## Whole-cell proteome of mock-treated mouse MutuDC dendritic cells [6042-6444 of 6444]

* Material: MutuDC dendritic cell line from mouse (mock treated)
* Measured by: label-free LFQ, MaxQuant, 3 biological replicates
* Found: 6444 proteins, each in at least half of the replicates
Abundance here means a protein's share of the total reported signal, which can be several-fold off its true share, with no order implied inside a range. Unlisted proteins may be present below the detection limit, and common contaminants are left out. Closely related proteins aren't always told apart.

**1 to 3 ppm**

| symbol | description |
| --- | --- |
| Abhd17b | Alpha/beta hydrolase domain-containing protein 17B |
| Adat1 | tRNA-specific adenosine deaminase 1 |
| Aen | Apoptosis-enhancing nuclease |
| Agap2 | Arf-GAP with GTPase, ANK repeat and PH domain-containing protein 2 |
| Anapc16 | Anaphase-promoting complex subunit 16 |
| Ankrd46 | Ankyrin repeat domain-containing protein 46 |
| Ankrd49 | Ankyrin repeat domain-containing protein 49 |
| Arf2 | ADP-ribosylation factor 2 |
| Arhgef12 | Rho guanine nucleotide exchange factor 12 |
| Atp6v0c | V-type proton ATPase 16 kDa proteolipid subunit c |
| Atxn7l3 | Ataxin-7-like protein 3 |
| Auh | Methylglutaconyl-CoA hydratase, mitochondrial |
| Bckdha | 2-oxoisovalerate dehydrogenase subunit alpha, mitochondrial |
| Bdp1 | Transcription factor TFIIIB component B'' homolog |
| Bloc1s6 | Biogenesis of lysosome-related organelles complex 1 subunit 6 |
| Cblb | E3 ubiquitin-protein ligase CBL-B |
| Ccdc174 | Coiled-coil domain-containing protein 174 |
| Ccdc186 | Coiled-coil domain-containing protein 186 |
| Cdca7 | Cell division cycle-associated protein 7 |
| Cdk18 | Cyclin-dependent kinase 18 |
| Cenpb | Major centromere autoantigen B |
| Cenpk | Centromere protein K |
| Cenpn | Centromere protein N |
| Cep152 | Centrosomal protein of 152 kDa |
| Cep83 | Centrosomal protein of 83 kDa |
| Chka | Choline kinase alpha |
| Clcn6 | H(+)/Cl(-) exchange transporter 6 |
| Copz2 | Coatomer subunit zeta-2 |
| Cxcl16 | C-X-C motif chemokine 16 |
| Cysltr1 | Cysteinyl leukotriene receptor 1 |
| Dcaf10 | DDB1- and CUL4-associated factor 10 |
| Dennd5a | DENN domain-containing protein 5A |
| Depdc5 | GATOR1 complex protein DEPDC5 |
| Desi2 | Deubiquitinase DESI2 |
| Dgkg | Diacylglycerol kinase gamma |
| Dglucy | D-glutamate cyclase, mitochondrial |
| Dhrs11 | Dehydrogenase/reductase SDR family member 11 |
| Dhrs9 | Dehydrogenase/reductase SDR family member 9 |
| Eepd1 | Endonuclease/exonuclease/phosphatase family domain-containing protein 1 |
| Epb41l5 | Band 4.1-like protein 5 |
| Faap100 | Fanconi anemia core complex-associated protein 100 |
| Fbrs | Probable fibrosin-1 |
| Fkbp1b | Peptidyl-prolyl cis-trans isomerase FKBP1B |
| Foxp1 | Forkhead box protein P1 |
| Fzd1 | Frizzled-1 |
| Gabarapl1/Gabarap | Gamma-aminobutyric acid receptor-associated protein-like 1 |
| Gca | Grancalcin |
| Gfod1 | Glucose-fructose oxidoreductase domain-containing protein 1 |
| Glce | D-glucuronyl C5-epimerase |
| Gpatch2l | G patch domain-containing protein 2-like |
| Gpr89 | Golgi pH regulator |
| Gprc5a | Retinoic acid-induced protein 3 |
| Gramd4 | GRAM domain-containing protein 4 |
| Grk3 | G protein-coupled receptor kinase 3 |
| Grpel2 | GrpE protein homolog 2, mitochondrial |
| Hace1 | E3 ubiquitin-protein ligase HACE1 |
| Hdhd5 | Haloacid dehalogenase-like hydrolase domain-containing 5 |
| Ifnar1 | Interferon alpha/beta receptor 1 |
| Ift27 | Intraflagellar transport protein 27 homolog |
| Ikzf5 | Zinc finger protein Pegasus |
| Il18 | Interleukin-18 |
| Irak1 | Interleukin-1 receptor-associated kinase 1 |
| Itga1 | Integrin alpha-1 |
| Itpr2 | Inositol 1,4,5-trisphosphate-gated calcium channel ITPR2 |
| Kat2b | Histone acetyltransferase KAT2B |
| Kbtbd4 | Kelch repeat and BTB domain-containing protein 4 |
| Kcnab2 | Voltage-gated potassium channel subunit beta-2 |
| L3mbtl2 | Lethal(3)malignant brain tumor-like protein 2 |
| Ldlrap1 | Low density lipoprotein receptor adapter protein 1 |
| Lhpp | Phospholysine phosphohistidine inorganic pyrophosphate phosphatase |
| Lig4 | DNA ligase 4 |
| Lrif1 | Ligand-dependent nuclear receptor-interacting factor 1 |
| Man2a2 | Alpha-mannosidase 2x |
| Mcoln1 | Mucolipin-1 |
| Meak7 | MTOR-associated protein MEAK7 |
| Mier2 | Mesoderm induction early response protein 2 |
| Mmaa | Methylmalonic aciduria type A homolog, mitochondrial |
| Mpg | DNA-3-methyladenine glycosylase |
| Mtfr1l | Mitochondrial fission regulator 1-like |
| Naf1 | H/ACA ribonucleoprotein complex non-core subunit NAF1 |
| Natd1 | Protein NATD1 |
| Ncoa1 | Nuclear receptor coactivator 1 |
| Nf2 | Merlin |
| Nfat5 | Nuclear factor of activated T-cells 5 |
| Nr2c1 | Nuclear receptor subfamily 2 group C member 1 |
| Nsun4 | 5-cytosine rRNA methyltransferase NSUN4 |
| Nudt18 | 8-oxo-dGDP phosphatase NUDT18 |
| Odc1 | Ornithine decarboxylase |
| P2ry6 | P2Y purinoceptor 6 |
| Pabir1 | P2R1A-PPP2R2A-interacting phosphatase regulator 1 |
| Pctp | Phosphatidylcholine transfer protein |
| Pdia5 | Protein disulfide-isomerase A5 |
| Pdzd11 | PDZ domain-containing protein 11 |
| Pgap1 | GPI inositol-deacylase |
| Phaf1 | Phagosome assembly factor 1 |
| Phospho1 | Phosphoethanolamine/phosphocholine phosphatase |
| Plcg1 | 1-phosphatidylinositol 4,5-bisphosphate phosphodiesterase gamma-1 |
| Plpp6 | Polyisoprenoid diphosphate/phosphate phosphohydrolase PLPP6 |
| Ppcs | Phosphopantothenate--cysteine ligase |
| Ppp1r37 | Protein phosphatase 1 regulatory subunit 37 |
| Ptdss2 | Phosphatidylserine synthase 2 |
| Pxk | PX domain-containing protein kinase-like protein |
| Q5XFZ0 | UPF0711 protein C18orf21 homolog |
| Q8BWG4 | Uncharacterized protein KIAA1755 homolog |
| Rab28 | Ras-related protein Rab-28 |
| Rad51c | DNA repair protein RAD51 homolog 3 |
| Ramac | RNA guanine-N7 methyltransferase activating subunit |
| Rap2b | Ras-related protein Rap-2b |
| Rbbp8 | DNA endonuclease RBBP8 |
| Rbfa | Putative ribosome-binding factor A, mitochondrial |
| Rc3h2 | Roquin-2 |
| Rgs19 | Regulator of G-protein signaling 19 |
| Rhbdd1 | Rhomboid-related protein 4 |
| Rmdn2 | Regulator of microtubule dynamics protein 2 |
| Rnf10 | E3 ubiquitin-protein ligase RNF10 |
| Rnf4 | E3 ubiquitin-protein ligase RNF4 |
| Rnf5 | E3 ubiquitin-protein ligase RNF5 |
| Samsn1 | SAM domain-containing protein SAMSN-1 |
| Sbf2 | Myotubularin-related protein 13 |
| Scrn3 | Secernin-3 |
| Sec22a | Vesicle-trafficking protein SEC22a |
| Sh3bp5l | SH3 domain-binding protein 5-like |
| Shroom3 | Protein Shroom3 |
| Sirt6 | NAD-dependent protein deacylase sirtuin-6 |
| Slc11a2 | Natural resistance-associated macrophage protein 2 |
| Slc20a2 | Sodium-dependent phosphate transporter 2 |
| Slc39a11 | Zinc transporter ZIP11 |
| Slc46a3 | Lysosomal proton-coupled steroid conjugate and bile acid symporter SLC46A3 |
| Slc8a1 | Sodium/calcium exchanger 1 |
| Slx4ip | Protein SLX4IP |
| Smug1 | Single-strand selective monofunctional uracil DNA glycosylase |
| Snx19 | Sorting nexin-19 |
| Spop | Speckle-type POZ protein |
| Sprtn | DNA-dependent metalloprotease SPRTN |
| St6gal1 | Beta-galactoside alpha-2,6-sialyltransferase 1 |
| Sts | Steryl-sulfatase |
| Suv39h2 | Histone-lysine N-methyltransferase SUV39H2 |
| Tars3 | Threonine--tRNA ligase 2, cytoplasmic |
| Tbc1d20 | TBC1 domain family member 20 |
| Tbc1d7 | TBC1 domain family member 7 |
| Tfcp2 | Alpha-globin transcription factor CP2 |
| Thtpa | Thiamine-triphosphatase |
| Tmem147 | BOS complex subunit TMEM147 |
| Tppp3 | Tubulin polymerization-promoting protein family member 3 |
| Trim26 | Tripartite motif-containing protein 26 |
| Trim3 | Tripartite motif-containing protein 3 |
| Trim34a | E3 ubiquitin-protein ligase TRIM34A |
| Tsen2 | tRNA-splicing endonuclease subunit Sen2 |
| Ttf1 | Transcription termination factor 1 |
| Tusc1 | Tumor suppressor candidate gene 1 protein homolog |
| Txnl4b | Thioredoxin-like protein 4B |
| Ube2q2 | Ubiquitin-conjugating enzyme E2 Q2 |
| Ube2w | Ubiquitin-conjugating enzyme E2 W |
| Usp18 | Ubl carboxyl-terminal hydrolase 18 |
| Usp20 | Ubiquitin carboxyl-terminal hydrolase 20 |
| Usp40 | Ubiquitin carboxyl-terminal hydrolase 40 |
| Wasl | Actin nucleation-promoting factor WASL |
| Wdr83 | WD repeat domain-containing protein 83 |
| Xaf1 | XIAP-associated factor 1 |
| Zc2hc1a | Zinc finger C2HC domain-containing protein 1A |
| Zc3h8 | Zinc finger CCCH domain-containing protein 8 |
| Zfyve27 | Protrudin |
| Zic2 | Zinc finger protein ZIC 2 |
| Zmym3 | Zinc finger MYM-type protein 3 |
| Znf629 | Zinc finger protein 629 |
| Znf740 | Zinc finger protein 740 |
| Zscan26 | Zinc finger and SCAN domain-containing protein 26 |

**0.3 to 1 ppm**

| gene name | description |
| --- | --- |
| Aar2 | Protein AAR2 homolog |
| Adgra2 | Adhesion G protein-coupled receptor A2 |
| Ago1 | Protein argonaute-1 |
| Akr1b7 | Aldo-keto reductase family 1 member B7 |
| Alkbh1 | Nucleic acid dioxygenase ALKBH1 |
| Ankrd27 | Ankyrin repeat domain-containing protein 27 |
| Apba3 | Amyloid-beta A4 precursor protein-binding family A member 3 |
| Appl2 | DCC-interacting protein 13-beta |
| Arl4c | ADP-ribosylation factor-like protein 4C |
| Asnsd1 | Asparagine synthetase domain-containing protein 1 |
| Atp13a3 | Polyamine-transporting ATPase 13A3 |
| Atpsckmt | ATP synthase subunit C lysine N-methyltransferase |
| Bahd1 | Bromo adjacent homology domain-containing 1 protein |
| Bcl2l1 | Bcl-2-like protein 1 |
| Bicral | BRD4-interacting chromatin-remodeling complex-associated protein-like |
| Brwd3 | Bromodomain and WD repeat-containing protein 3 |
| Calhm2 | Calcium homeostasis modulator protein 2 |
| Ccnf | Cyclin-F |
| Ccny | Cyclin-Y |
| Cd14 | Monocyte differentiation antigen CD14 |
| Cd244 | Natural killer cell receptor 2B4 |
| Cd80 | T-lymphocyte activation antigen CD80 |
| Cdc14a | Dual specificity protein phosphatase CDC14A |
| Cdc42ep4 | Cdc42 effector protein 4 |
| Cdk10 | Cyclin-dependent kinase 10 |
| Cdk17 | Cyclin-dependent kinase 17 |
| Cdr2 | Cerebellar degeneration-related protein 2 |
| Cds2 | Phosphatidate cytidylyltransferase 2 |
| Cep63 | Centrosomal protein of 63 kDa |
| Cfap418 | Cilia- and flagella-associated protein 418 |
| Chst11 | Carbohydrate sulfotransferase 11 |
| Cinp | Cyclin-dependent kinase 2-interacting protein |
| Cir1 | Corepressor interacting with RBPJ 1 |
| Cited2 | Cbp/p300-interacting transactivator 2 |
| Cldnd1 | Claudin domain-containing protein 1 |
| Cln3 | Battenin |
| Clock | Circadian locomoter output cycles protein kaput |
| COA4 | Cytochrome c oxidase assembly factor 4 homolog, mitochondrial |
| Coq7 | NADPH-dependent 3-demethoxyubiquinone 3-hydroxylase, mitochondrial |
| Coq8b | Atypical kinase COQ8B, mitochondrial |
| Csgalnact2 | Chondroitin sulfate N-acetylgalactosaminyltransferase 2 |
| Csnk1g1 | Casein kinase I isoform gamma-1 |
| Ctdnep1 | CTD nuclear envelope phosphatase 1 |
| Ctnnb1 | Catenin beta-1 |
| Cyp4v2 | Cytochrome P450 4V2 |
| Cyth3 | Cytohesin-3 |
| Dcun1d2 | DCN1-like protein 2 |
| Dennd1a | DENN domain-containing protein 1A |
| Dhx57 | Putative ATP-dependent RNA helicase DHX57 |
| Dnajb2 | DnaJ homolog subfamily B member 2 |
| Dnal1 | Dynein axonemal light chain 1 |
| Dnd1 | Dead end protein homolog 1 |
| Dtwd1 | tRNA-uridine aminocarboxypropyltransferase 1 |
| Dzip3 | E3 ubiquitin-protein ligase DZIP3 |
| E2f3 | Transcription factor E2F3 |
| Edem2 | ER degradation-enhancing alpha-mannosidase-like protein 2 |
| Eef1akmt2 | EEF1A lysine methyltransferase 2 |
| Enpp1 | Ectonucleotide pyrophosphatase/phosphodiesterase family member 1 |
| Ern1 | Serine/threonine-protein kinase/endoribonuclease IRE1 |
| Exd2 | Exonuclease 3'-5' domain-containing protein 2 |
| Ext1 | Exostosin-1 |
| Fam222b | Protein FAM222B |
| Fancl | E3 ubiquitin-protein ligase FANCL |
| Fbxo11 | F-box only protein 11 |
| Fbxo21 | F-box only protein 21 |
| Fcgr4 | Low affinity immunoglobulin gamma Fc region receptor III-A |
| Fkbpl | FK506-binding protein-like |
| Fmc1 | Protein FMC1 homolog |
| Fnip2 | Folliculin-interacting protein 2 |
| Foxj2 | Forkhead box protein J2 |
| Frmd4a | FERM domain-containing protein 4A |
| Galnt11 | Polypeptide N-acetylgalactosaminyltransferase 11 |
| Gas7 | Growth arrest-specific protein 7 |
| Gdpd5 | Glycerophosphodiester phosphodiesterase domain-containing protein 5 |
| Gls2 | Glutaminase liver isoform, mitochondrial |
| Glt8d1 | Glycosyltransferase 8 domain-containing protein 1 |
| Gpcpd1 | Glycerophosphocholine phosphodiesterase GPCPD1 |
| Gtpbp8 | GTP-binding protein 8 |
| Homer1 | Homer protein homolog 1 |
| Hook1 | Protein Hook homolog 1 |
| Hps4 | BLOC-3 complex member HPS4 |
| Hrob | Homologous recombination OB-fold protein |
| Iba57 | Iron-sulfur cluster assembly factor IBA57, mitochondrial |
| Irf1 | Interferon regulatory factor 1 |
| Isg20 | Interferon-stimulated gene 20 kDa protein |
| Itgb3bp | Centromere protein R |
| Itpripl2 | Inositol 1,4,5-trisphosphate receptor-interacting protein-like 2 |
| Jag2 | Protein jagged-2 |
| Jmjd8 | JmjC domain-containing protein 8 |
| Kat14 | Cysteine-rich protein 2-binding protein |
| Kctd1 | BTB/POZ domain-containing protein KCTD1 |
| Klk1b16 | Kallikrein 1-related peptidase b16 |
| Kmt2e | Inactive histone-lysine N-methyltransferase 2E |
| Kmt5c | Histone-lysine N-methyltransferase KMT5C |
| Kptn | KICSTOR complex protein kaptin |
| Kyat3 | Kynurenine--oxoglutarate transaminase 3 |
| Lamc1 | Laminin subunit gamma-1 |
| Laptm5 | Lysosomal-associated transmembrane protein 5 |
| Leng1 | Leukocyte receptor cluster member 1 homolog |
| Lgals8 | Galectin-8 |
| Lin52 | Protein lin-52 homolog |
| Lipt2 | Octanoyl-[acyl-carrier-protein]:protein N-octanoyltransferase LIPT2, mitochondrial |
| Lyrm7 | Complex III assembly factor LYRM7 |
| Lysmd1 | LysM and putative peptidoglycan-binding domain-containing protein 1 |
| Map2k5 | Dual specificity mitogen-activated protein kinase kinase 5 |
| Mapk8ip3 | C-Jun-amino-terminal kinase-interacting protein 3 |
| Mapre3 | Microtubule-associated protein RP/EB family member 3 |
| Med18 | Mediator of RNA polymerase II transcription subunit 18 |
| Mettl18 | Histidine protein methyltransferase 1 homolog |
| Mettl23 | Histone-arginine methyltransferase METTL23 |
| Mettl9 | Protein-L-histidine N-pros-methyltransferase |
| Mrpl35 | Large ribosomal subunit protein bL35m |
| Msi2 | RNA-binding protein Musashi homolog 2 |
| Msl3 | MSL complex subunit 3 |
| Mtfmt | Methionyl-tRNA formyltransferase, mitochondrial |
| Mtss1 | Protein MTSS 1 |
| Mul1 | Mitochondrial ubiquitin ligase activator of NFKB 1 |
| Mus81 | Structure-specific endonuclease subunit MUS81 |
| Ndor1 | NADPH-dependent diflavin oxidoreductase 1 |
| Nme6 | Nucleoside diphosphate kinase 6 |
| Nmes1 | Normal mucosa of esophagus-specific gene 1 protein |
| Nprl2 | GATOR1 complex protein NPRL2 |
| Nptxr | Neuronal pentraxin receptor |
| Nr2f6 | Nuclear receptor subfamily 2 group F member 6 |
| Nrif1/Nrif2 | Neurotrophin receptor-interacting factor 1 |
| Nsun6 | tRNA (cytosine(72)-C(5))-methyltransferase NSUN6 |
| Nt5dc3 | 5'-nucleotidase domain-containing protein 3 |
| Oas1a | 2'-5'-oligoadenylate synthase 1A |
| Ocln | Occludin |
| Onecut2 | One cut domain family member 2 |
| Orai1 | Calcium release-activated calcium channel protein 1 |
| Osbpl10 | Oxysterol-binding protein-related protein 10 |
| P3h1 | Prolyl 3-hydroxylase 1 |
| Pafah2 | Platelet-activating factor acetylhydrolase 2, cytoplasmic |
| Pagr1a | PAXIP1-associated glutamate-rich protein 1A |
| Pard6b | Partitioning defective 6 homolog beta |
| Pars2 | Probable proline--tRNA ligase, mitochondrial |
| Pbx3 | Pre-B-cell leukemia transcription factor 3 |
| Pcgf6 | Polycomb group RING finger protein 6 |
| Pcmtd1 | Protein-L-isoaspartate O-methyltransferase domain-containing protein 1 |
| Phf20 | PHD finger protein 20 |
| Phka1 | Phosphorylase b kinase regulatory subunit alpha, skeletal muscle isoform |
| Pias3 | E3 SUMO-protein ligase PIAS3 |
| Plcd3 | 1-phosphatidylinositol 4,5-bisphosphate phosphodiesterase delta-3 |
| Pnpla6 | Patatin-like phospholipase domain-containing protein 6 |
| Pnpla7 | Patatin-like phospholipase domain-containing protein 7 |
| Polrmt | DNA-directed RNA polymerase, mitochondrial |
| Pop7 | Ribonuclease P protein subunit p20 |
| Ppp1r13l | RelA-associated inhibitor |
| Prorp | Mitochondrial ribonuclease P catalytic subunit |
| Prr12 | Proline-rich protein 12 |
| Prss30 | Serine protease 30 |
| Q3TTL0 | Uncharacterized protein C3orf38 homolog |
| Q8R092 | Protein C1orf43 homolog |
| Q91WD4 | UPF0415 protein C7orf25 homolog |
| Q9D2X8 | Uncharacterized protein C8orf76 homolog |
| R3hcc1 | R3H and coiled-coil domain-containing protein 1 |
| R3hdm4 | R3H domain-containing protein 4 |
| Rad9b | Cell cycle checkpoint control protein RAD9B |
| Ralgps2 | Ras-specific guanine nucleotide-releasing factor RalGPS2 |
| Rapgef5 | Rap guanine nucleotide exchange factor 5 |
| Ric1 | Guanine nucleotide exchange factor subunit RIC1 |
| Rinl | Ras and Rab interactor-like protein |
| Ripk2 | Receptor-interacting serine/threonine-protein kinase 2 |
| Rnf130 | E3 ubiquitin-protein ligase RNF130 |
| Rogdi | Protein rogdi homolog |
| Rpap2 | Putative RNA polymerase II subunit B1 CTD phosphatase Rpap2 |
| Rusf1 | RUS family member 1 |
| Rxra | Retinoic acid receptor RXR-alpha |
| Sacs | Sacsin |
| Samtor | S-adenosylmethionine sensor upstream of mTORC1 |
| Sdccag8 | Serologically defined colon cancer antigen 8 homolog |
| Serpinb1a | Leukocyte elastase inhibitor A |
| Shpk | Sedoheptulokinase |
| Ski | Ski oncogene |
| Slc12a6 | Solute carrier family 12 member 6 |
| Slc1a4 | Neutral amino acid transporter A |
| Slc25a36 | Solute carrier family 25 member 36 |
| Slc35a1 | CMP-sialic acid transporter |
| Slc35a5 | UDP-sugar transporter protein SLC35A5 |
| Slc35c2 | Solute carrier family 35 member C2 |
| Slc38a7 | Sodium-coupled neutral amino acid transporter 7 |
| Slc38a9 | Neutral amino acid transporter 9 |
| Smyd3 | Histone-lysine N-methyltransferase SMYD3 |
| Snrnp48 | U11/U12 small nuclear ribonucleoprotein 48 kDa protein |
| Spire2 | Protein spire homolog 2 |
| Spred2 | Sprouty-related, EVH1 domain-containing protein 2 |
| Sqor | Sulfide:quinone oxidoreductase, mitochondrial |
| Srrd | SRR1-like protein |
| Stk11ip | Serine/threonine-protein kinase 11-interacting protein |
| Strada | STE20-related kinase adapter protein alpha |
| Stx11 | Syntaxin-11 |
| Suco | SUN domain-containing ossification factor |
| Taf4b | Transcription initiation factor TFIID subunit 4B |
| Tango2 | Transport and Golgi organization 2 homolog |
| Tefm | Transcription elongation factor, mitochondrial |
| Thap4 | Peroxynitrite isomerase THAP4 |
| Thnsl1 | Threonine synthase-like 1 |
| Ticam1 | TIR domain-containing adapter molecule 1 |
| Tk2 | Thymidine kinase 2, mitochondrial |
| Tmco3 | Transmembrane and coiled-coil domain-containing protein 3 |
| Tmem267 | Transmembrane protein 267 |
| Tmem63a | Mechanosensitive cation channel TMEM63A |
| Tnfsf9 | Tumor necrosis factor ligand superfamily member 9 |
| Tnks | Poly [ADP-ribose] polymerase tankyrase-1 |
| Tnrc18 | Trinucleotide repeat-containing gene 18 protein |
| Tom1l2 | TOM1-like protein 2 |
| Topors | E3 ubiquitin-protein ligase Topors |
| Trmt44 | Probable tRNA (uracil-O(2)-)-methyltransferase |
| Trpm7 | Transient receptor potential cation channel subfamily M member 7 |
| Tsen15 | tRNA-splicing endonuclease subunit Sen15 |
| Tspan14 | Tetraspanin-14 |
| Txlng | Gamma-taxilin |
| Txndc11 | Thioredoxin domain-containing protein 11 |
| Txnip | Thioredoxin-interacting protein |
| Usp28 | Ubiquitin carboxyl-terminal hydrolase 28 |
| Vgll4 | Transcription cofactor vestigial-like protein 4 |
| Vps54 | Vacuolar protein sorting-associated protein 54 |
| Whr1 | Winged helix repair factor 1 |
| Xpa | DNA repair protein complementing XP-A cells homolog |
| Xrcc3 | DNA repair protein XRCC3 |
| Ydjc | Carbohydrate deacetylase |
| Yju2b | Probable splicing factor YJU2B |
| Zbed6 | Zinc finger BED domain-containing protein 6 |
| Zbtb1 | Zinc finger and BTB domain-containing protein 1 |
| Zc3h10 | Zinc finger CCCH domain-containing protein 10 |
| Zfand5 | AN1-type zinc finger protein 5 |
| Zmiz2 | Zinc finger MIZ domain-containing protein 2 |
| Zmym5 | Zinc finger MYM-type protein 5 |
| Znf710 | Zinc finger protein 710 |

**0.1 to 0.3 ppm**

| gene | protein |
| --- | --- |
| Abcd4 | Lysosomal cobalamin transporter ABCD4 |
| Alg3 | Dol-P-Man:Man(5)GlcNAc(2)-PP-Dol alpha-1,3-mannosyltransferase |
| Kank2 | KN motif and ankyrin repeat domain-containing protein 2 |
| Osbpl6 | Oxysterol-binding protein-related protein 6 |
| Pop5 | Ribonuclease P/MRP protein subunit POP5 |
| Zer1 | Protein zer-1 homolog |